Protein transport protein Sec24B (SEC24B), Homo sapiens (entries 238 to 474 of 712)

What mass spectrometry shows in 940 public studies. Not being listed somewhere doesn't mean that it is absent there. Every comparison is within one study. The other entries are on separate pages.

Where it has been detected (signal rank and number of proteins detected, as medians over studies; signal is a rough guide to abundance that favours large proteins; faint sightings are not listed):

• ovarian clear cell carcinoma cells — no. 2400 of 6100 (1 study)
• T-ALL cells — no. 2600 of 7500 (1 study)
• dermal microvascular endothelial cells — no. 2500 of 6700 (2 studies, 1600 to 3400)
• A549 cells (Homo sapiens with Influenza A virus) — no. 2600 of 7100 (4 studies, 1600 to 3200)
• neutrophils — no. 1900 of 4000 (2 studies)
• Mast97 cells — no. 2900 of 8700 (1 study)
• PC-3 cells — no. 2500 of 6900 (7 studies, 2000 to 3800)
• intestine — no. 1500 of 2400 (2 studies, 1200 to 1800)
• mammary epithelial and breast cancer cell lines — no. 2000 of 4300 (1 study)
• meibomian gland carcinoma cells — no. 1900 of 3800 (1 study)
• SK-N-BE(2) cells (Homo sapiens with Human alphaherpesvirus 3) — no. 2300 of 5600 (1 study)
• HPB-ALL cells — no. 1800 of 3200 (1 study)
• MDA-MB-468 cells — no. 2400 of 6200 (4 studies, 2000 to 3500)
• SW1990 cells — no. 2600 of 7000 (1 study)
• LX-2 cells — no. 2600 of 7300 (2 studies, 2500 to 2800)
• OCI-Ly1 cells — no. 2800 of 7900 (1 study)
• SCaBER cells — no. 2300 of 5400 (1 study)
• placental villi (Homo sapiens with Zika virus) — no. 1800 of 3200 (1 study)
• RC-K8 cells — no. 2700 of 7800 (1 study)
• SK-N-BE(2) cells — no. 2500 of 6600 (2 studies)
• dermal fibroblasts — no. 2400 of 5700 (8 studies, middle half 1700 to 2900)
• colorectal tumor — no. 2400 of 6100 (3 studies, 2300 to 3300)
• SK-MEL-28 cells — no. 3200 of 11000 (1 study)
• brain — no. 2200 of 5100 (3 studies, 2100 to 2200)
• A549-ACE2 cells (Homo sapiens with Severe acute respiratory syndrome coronavirus 2) — no. 2400 of 5700 (3 studies, 2300 to 2900)
• brain microvascular endothelial cells — no. 2200 of 4900 (5 studies, 1600 to 2400)
• limbal epithelial stem cells — no. 2000 of 4100 (1 study)
• bladder cancer cell lines — no. 2200 of 4900 (1 study)
• SET-2 cells — no. 2400 of 5900 (1 study)
• TT cells — no. 2800 of 8100 (1 study)
• EGI-1 cells — no. 2400 of 5800 (1 study)
• epidermis of skin equivalent — no. 1900 of 3700 (1 study)
• SGBS preadipocytes — no. 1600 of 2600 (1 study)
• EOL-1 cells — no. 2400 of 5900 (1 study)
• Huh7 cells (Homo sapiens with MERS coronavirus) — no. 2600 of 6900 (1 study)
• 22Rv1 cells — no. 2300 of 5200 (7 studies, 740 to 3400)
• pericytes (Homo sapiens with Severe acute respiratory syndrome coronavirus 2) — no. 2600 of 6500 (1 study)
• RT-112 cells — no. 1600 of 2600 (1 study)
• DKFZ-BT40 cells — no. 2400 of 5600 (1 study)
• Ewing sarcoma xenograft tumors (Homo sapiens with Mus musculus) — no. 2400 of 5600 (1 study)
• ReN-derived astrocytes — no. 1500 of 2300 (1 study)
• A1847 cells — no. 2100 of 4400 (1 study)
• PEER cells — no. 1900 of 3400 (1 study)
• HepG2 cells — no. 2600 of 6700 (17 studies, middle half 2200 to 3300)
• A549-ACE2 cells (Homo sapiens with Severe acute respiratory syndrome-related coronavirus) — no. 2400 of 5700 (1 study)
• BT-549 cells — no. 2700 of 7000 (3 studies, 2400 to 3900)
• pelvis bone marrow — no. 2400 of 5500 (1 study)
• valve interstitial cells — no. 2800 of 7600 (1 study)
• iPSC-derived microglia — no. 2600 of 6700 (2 studies, 2600 to 2700)
• A549 cells — no. 2600 of 6700 (22 studies, middle half 2100 to 2800)
• RD cells — no. 2800 of 7700 (2 studies, 2700 to 2900)
• keratinocytes — no. 2100 of 4200 (4 studies, 1900 to 2600)
• SU.86.86 cells — no. 2900 of 7900 (1 study)
• HEK293 cells — no. 2700 of 6900 (35 studies, middle half 2200 to 3200)
• monocyte-derived mature dendritic cells (Homo sapiens with Human alphaherpesvirus 1) — no. 2000 of 3900 (1 study)
• SK-MEL-147 cells — no. 2900 of 8000 (1 study)
• NCI-H660 cells — no. 3100 of 9500 (1 study)
• HFE145 cells — no. 1600 of 2400 (1 study)
• H226 cells — no. 1800 of 3100 (1 study)
• BLM cells — no. 2800 of 7700 (1 study)
• PeTa cells — no. 2000 of 3700 (1 study)
• gastric cancer cell lines — no. 2800 of 7500 (1 study)
• placental villi — no. 1800 of 3200 (1 study)
• endothelial colony forming cells — no. 3000 of 8300 (1 study)
• memory T cells — no. 2400 of 5500 (1 study)
• iPSC-derived cortical neurons — no. 2400 of 5500 (2 studies, 2300 to 2500)
• MDA-MB-415 cells — no. 2100 of 4000 (1 study)
• umbilical vein endothelial cells — no. 2500 of 5900 (3 studies, 2400 to 2600)
• A549-ACE2 cells — no. 2500 of 5700 (3 studies, 2400 to 3100)
• OVCAR-3 cells — no. 2800 of 7300 (3 studies, 1300 to 3300)
• MM6 cells — no. 2500 of 5900 (1 study)
• HEK293T cells — no. 2500 of 5700 (36 studies, middle half 2100 to 3000)
• iPS cells — no. 2800 of 7100 (2 studies, 2600 to 2900)
• alveolar type 2 epithelial cells — no. 1700 of 2600 (1 study)
• HFF-1 cells — no. 2300 of 4700 (4 studies, 1600 to 3100)
• T2 cells — no. 2300 of 4700 (1 study)
• GAMG cells — no. 2800 of 7000 (2 studies, 2400 to 3100)
• dermal lymphatic endothelial cells — no. 2300 of 4600 (1 study)
• microglia — no. 2800 of 7200 (1 study)
• CD3+ T cells — no. 1900 of 3100 (1 study)
• dental pulp stem cells — no. 2200 of 4400 (1 study)
• DLD-1 cells — no. 2300 of 4600 (7 studies, 1800 to 2700)
• 1321N1 cells — no. 3500 of 11000 (1 study)
• EBC-1 cells — no. 2800 of 7100 (1 study)
• iPSC-derived macrophages — no. 2200 of 4500 (4 studies, 1700 to 2600)
• T47D cells — no. 2500 of 5600 (5 studies, 2200 to 3800)
• induced pluripotent stem cells — no. 2900 of 7700 (14 studies, middle half 2600 to 3400)
• jejunal enteroids — no. 2700 of 6700 (1 study)
• tumor pericytes — no. 2500 of 5600 (1 study)
• right atrium — no. 2400 of 5200 (2 studies, 2200 to 2600)
• retinal pigment epithelium — no. 2800 of 7100 (1 study)
• GP2d cells — no. 2600 of 6200 (1 study)
• iPSC-derived cardiac cells — no. 2800 of 6800 (1 study)
• U2OS cells — no. 2600 of 5900 (16 studies, middle half 2200 to 3200)
• conventional CD4+ T cells — no. 1800 of 3000 (1 study)
• MAST109 cells — no. 3100 of 8700 (1 study)
• BE(2)-C cells — no. 2900 of 7400 (1 study)
• Hs 766T cells — no. 1800 of 2700 (1 study)
• mature monocyte-derived dendritic cells (Homo sapiens with human herpesvirus 2) — no. 2100 of 3800 (1 study)
• kidney — no. 2300 of 4500 (3 studies, 1300 to 4100)
• monocyte-derived mature dendritic cells (Homo sapiens with Human alphaherpesvirus 2) — no. 2100 of 3900 (1 study)
• MFM223 and MDA-MB-231 cells — no. 2800 of 6900 (1 study)
• K562 cells — no. 2700 of 6200 (20 studies, middle half 2300 to 3000)
• H4 neuroglioma cells — no. 2000 of 3500 (1 study)
• N/TERT-1 keratinocytes — no. 2800 of 6900 (1 study)
• iPSC-derived dopaminergic neurons — no. 3200 of 8800 (1 study)
• ME-1 cells — no. 2600 of 5800 (1 study)
• colon mucosa — no. 2300 of 4600 (2 studies, 1900 to 2700)
• KBM-7 cells — no. 3000 of 7500 (1 study)
• HBEC3-KT cells — no. 2300 of 4600 (1 study)
• cancer cell lines — no. 2900 of 6900 (2 studies, 2600 to 3100)
• liver metastasis — no. 2900 of 7000 (1 study)
• cerebral organoids — no. 2800 of 6500 (6 studies, 1000 to 3700)
• patient-derived tumoroids — no. 2800 of 6600 (1 study)
• pancreas — no. 2700 of 6200 (3 studies, 990 to 3600)
• SKM-1 cells — no. 2700 of 6000 (1 study)
• OPM-2 cells — no. 3100 of 8100 (1 study)
• kidney tubules — no. 2400 of 5000 (1 study)
• paraganglioma — no. 2000 of 3500 (1 study)
• RS4;11 cells — no. 2600 of 5800 (1 study)
• AC16 cells — no. 2800 of 6500 (2 studies, 2200 to 3400)
• luminal progenitor cells — no. 2700 of 5800 (1 study)
• IMR-90 cells — no. 3000 of 7500 (1 study)
• cultured cancer cells — no. 3200 of 8300 (1 study)
• Huh7 cells (Homo sapiens with SARS coronavirus) — no. 2800 of 6500 (1 study)
• mesangial cells — no. 2900 of 6800 (1 study)
• OV81.2 cells — no. 3000 of 7200 (1 study)
• DKFZ-BT66 cells — no. 2600 of 5700 (1 study)
• lung tumor — no. 2600 of 5700 (4 studies, 1700 to 4500)
• neural progenitor cells — no. 3000 of 7300 (3 studies, 3000 to 4500)
• VL-17A cells — no. 2700 of 6100 (1 study)
• regulatory T cells — no. 1900 of 3100 (1 study)
• NCI-H929 cells — no. 3200 of 8500 (1 study)
• BT-20 cells — no. 2700 of 6000 (2 studies, 2400 to 3100)
• proximal tubular epithelial cells — no. 2800 of 6400 (1 study)
• HFF-1 cells (Homo sapiens with Monkeypox virus) — no. 1900 of 3000 (1 study)
• KG-1a cells — no. 2700 of 6000 (1 study)
• SK-MEL-239 cells — no. 2400 of 4700 (1 study)
• pleura — no. 2600 of 5500 (1 study)
• Capan-2 cells — no. 2100 of 3700 (2 studies, 1200 to 3000)
• A375 cells — no. 2800 of 6200 (9 studies, middle half 2600 to 3300)
• adipose-derived stem cells — no. 2000 of 3100 (1 study)
• diffuse intrinsic pontine glioma cells — no. 2200 of 3800 (1 study)
• spleen — no. 2000 of 3200 (1 study)
• Flp-In 293 cells — no. 3100 of 7700 (1 study)
• K029A cells — no. 2900 of 6600 (1 study)
• lung adenocarcinoma cells — no. 3000 of 7100 (2 studies, 1500 to 4400)
• monocytes — no. 2200 of 3900 (1 study)
• KYSE-270 cells — no. 3200 of 8300 (1 study)
• ALL-SIL cells — no. 2000 of 3300 (1 study)
• iPSC-derived cardioids — no. 2400 of 4600 (1 study)
• 92-1 cells — no. 1900 of 2900 (1 study)
• Hs 578T cells — no. 2700 of 5600 (2 studies, 2200 to 3100)
• hepatocyte spheroids — no. 2100 of 3400 (2 studies)
• H1944 cells — no. 1800 of 2700 (1 study)
• brown adipocytes — no. 2000 of 3100 (1 study)
• KCNR cells — no. 3300 of 8700 (1 study)
• AGS cells — no. 2600 of 5300 (3 studies, 1800 to 2800)
• colon goblet cells — no. 2900 of 6800 (1 study)
• bone marrow mesenchymal progenitor cells — no. 2100 of 3500 (1 study)
• H460 cells — no. 2900 of 6500 (1 study)
• left ventricle — no. 2800 of 6200 (3 studies, 2600 to 2900)
• differentiated neural progenitor cells — no. 2800 of 5900 (1 study)
• Caco-2 cells — no. 2600 of 5200 (5 studies, 1500 to 3300)
• Mono-Mac-6 cells — no. 2800 of 6000 (1 study)
• melanoma — no. 3100 of 7300 (3 studies, 2300 to 3200)
• NCI-H1650 cells — no. 2100 of 3300 (1 study)
• MCF7-TR cells — no. 2000 of 3100 (1 study)
• SK-MEL-2 cells — no. 2900 of 6600 (1 study)
• ovarian tumor — no. 3100 of 7300 (3 studies, 2500 to 3400)
• Ramos cells — no. 3000 of 6700 (2 studies, 2400 to 3600)
• hepatic progenitor cells — no. 2100 of 3400 (1 study)
• cytotrophoblast progenitor cells — no. 2000 of 2900 (1 study)
• left atrium — no. 2600 of 5300 (1 study)
• HEK293A cells — no. 2400 of 4400 (1 study)
• CD4+CCR6+ T cells — no. 2600 of 5000 (1 study)
• skin — no. 2500 of 4700 (5 studies, 1800 to 3700)
• A549 cells (Homo sapiens with Severe acute respiratory syndrome coronavirus 2) — no. 2500 of 4500 (3 studies, 1600 to 2900)
• iPSC-derived cardiomyocytes — no. 2900 of 6400 (4 studies, 2000 to 3600)
• UT-7 cells — no. 2800 of 5900 (1 study)
• telencephalic organoids — no. 2800 of 5900 (1 study)
• monocytes (Homo sapiens with Zika virus) — no. 2000 of 2800 (1 study)
• parietal cortex — no. 2200 of 3700 (1 study)
• nasal epithelium ALI culture (Homo sapiens with Severe acute respiratory syndrome coronavirus 2) — no. 2400 of 4300 (1 study)
• breast tumor — no. 2300 of 3900 (4 studies, 1800 to 3000)
• ML-2 cells — no. 2800 of 5800 (1 study)
• SW48 cells — no. 2100 of 3400 (1 study)
• SK-N-SH cells (Homo sapiens with Severe acute respiratory syndrome coronavirus 2) — no. 2500 of 4600 (1 study)
• LOUCY cells — no. 2200 of 3600 (1 study)
• Ishikawa cells — no. 3100 of 6800 (1 study)
• PL-21 cells — no. 2800 of 5700 (1 study)
• KARPAS-45 cells — no. 2200 of 3400 (1 study)
• subcutaneous adipose tissue — no. 2300 of 3900 (1 study)
• OCI-AML5 cells — no. 2900 of 5900 (1 study)
• colon cancer cells — no. 2900 of 6100 (1 study)
• macrophages — no. 2300 of 3900 (1 study)
• Calu-3 cells (Homo sapiens with Severe acute respiratory syndrome coronavirus 2) — no. 3200 of 7400 (4 studies, 2000 to 4400)
• HSB-2 cells — no. 2200 of 3300 (1 study)
• CCRF-CEM cells — no. 2300 of 3600 (1 study)
• SNU-387 cells — no. 3000 of 6300 (2 studies, 2900 to 3100)
• transplanted colon organoids — no. 3100 of 6700 (1 study)
• MV4-11 cells — no. 3200 of 7000 (4 studies, 3100 to 3300)
• nasal epithelium ALI culture — no. 2500 of 4300 (1 study)
• KM12L4a cells — no. 2800 of 5600 (1 study)
• heart — no. 2500 of 4300 (2 studies, 2300 to 2700)
• MCF7 and T47D cells — no. 3200 of 7400 (1 study)
• KGN cells — no. 2400 of 4100 (3 studies, 1300 to 2900)
• trophectoderm stem cells — no. 2100 of 3000 (1 study)
• skull bone marrow — no. 2500 of 4300 (1 study)
• OCI-AML3 cells — no. 2500 of 4300 (3 studies, 2200 to 3000)
• lymphoblastoid cells — no. 2300 of 3600 (2 studies, 1600 to 2900)
• low-grade serous ovarian cancer cells — no. 2200 of 3400 (1 study)
• HEK293 Flp-In cells — no. 3500 of 8400 (1 study)
• U251 cells — no. 3100 of 6600 (2 studies, 2300 to 3800)
• iPSC-derived podocytes — no. 2200 of 3400 (1 study)
• HGEK-16 gingival keratinocytes (Homo sapiens with Aggregatibacter aphrophilus) — no. 2200 of 3300 (1 study)
• bone marrow stromal stem cells — no. 2300 of 3700 (1 study)
• colon — no. 2500 of 4400 (3 studies, 1900 to 2600)
• COR-L24 cells — no. 3500 of 8500 (1 study)
• AsPC-1 cells — no. 3100 of 6700 (1 study)
• HGEK-16 gingival keratinocytes — no. 2100 of 3100 (1 study)
• hippocampal graft (Homo sapiens with Mus musculus) — no. 3300 of 7600 (1 study)
• Huh7 cells — no. 3300 of 7500 (8 studies, middle half 3100 to 3700)
• NB4 cells — no. 3000 of 6000 (1 study)
• low-grade serous ovarian carcinoma cell lines — no. 2800 of 5500 (1 study)
• KM12C cells — no. 3200 of 6800 (1 study)
• 3D bone model — no. 2200 of 3300 (1 study)
• urothelial tumoroids — no. 2400 of 3800 (1 study)
• MIA PaCa-2 cells — no. 3000 of 6100 (8 studies, middle half 2600 to 3200)
• lung — no. 2900 of 5800 (5 studies, 1700 to 3200)
• myocardium — no. 3000 of 6000 (1 study)
• SK-N-SH cells (Homo sapiens with West Nile virus) — no. 2200 of 3200 (1 study)
• H441 cells — no. 3400 of 7700 (2 studies, 2800 to 4000)
• thoracic aorta — no. 3200 of 6800 (1 study)
• HPAF-II cells — no. 2400 of 3800 (2 studies, 1700 to 3100)
• HEL92.1.7 cells — no. 3000 of 5800 (1 study)
• jejunal mucosa — no. 3100 of 6400 (1 study)